Caenorhabditis elegans cdr-2, CaDmium Responsive

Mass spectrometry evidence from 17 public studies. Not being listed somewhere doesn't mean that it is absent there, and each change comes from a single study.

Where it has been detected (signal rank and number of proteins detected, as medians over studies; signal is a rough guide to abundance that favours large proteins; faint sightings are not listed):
- larva  #770 of 3300 (1 study)
- dauer larva  #1100 of 3100 (1 study)
- whole animal  #1500 of 5000 (3 studies, 310 to 2200)
- intestine  #1100 of 2100 (1 study)
- whole body  #1900 of 5100 (4 studies, 1000 to 2300)
- whole organism  #1700 of 4100 (4 studies, 1300 to 2100)
- young adult  #2200 of 5200 (2 studies, 1600 to 2800)

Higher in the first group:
- L3 larvae (exiting dauer) vs dauer larvae, in whole daf-2(e1370) mutant Caenorhabditis elegans larvae: 1.9× (n=3)
- cisplatin (300 ug/ml, 6 h) vs untreated, in 1-day-old adult Caenorhabditis elegans wild-type worms: 1.3× (n=4)

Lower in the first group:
- day 6 vs day 0, wild type, in insoluble protein aggregates from Caenorhabditis elegans: 2.6× (n=3)
- ncl-1 RNAi vs control RNAi at adult day 2, in whole adult Caenorhabditis elegans worms fed E. coli HT115: 2× (n=5)
- ncl-1 RNAi vs control RNAi at adult day 6, in whole adult Caenorhabditis elegans worms fed E. coli HT115: 2.7× (n=5)
- ncl-1 RNAi vs control RNAi at adult day 12, in whole adult Caenorhabditis elegans worms fed E. coli HT115: 1.9× (n=5)

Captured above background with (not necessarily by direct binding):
- SUTU-7::TurboID pull-down vs SEC-61.B TurboID control, in streptavidin pull-downs of biotinylated proteins from whole L4/young adult Caenorhabditis elegans MP3 strain: 2.4× (n=3)
- SUTU-7::TurboID pull-down in maco-1 mutant vs SEC-61.B TurboID control, in streptavidin pull-downs of biotinylated proteins from whole L4/young adult Caenorhabditis elegans MP3 strain: 2× (n=3)

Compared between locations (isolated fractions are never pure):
- gonad vs intestine, single-worm tissue, in Caenorhabditis elegans: 8.2× lower (n=6)
- gonad vs intestine, tissue pooled from five worms, in Caenorhabditis elegans: 65× lower (n=4)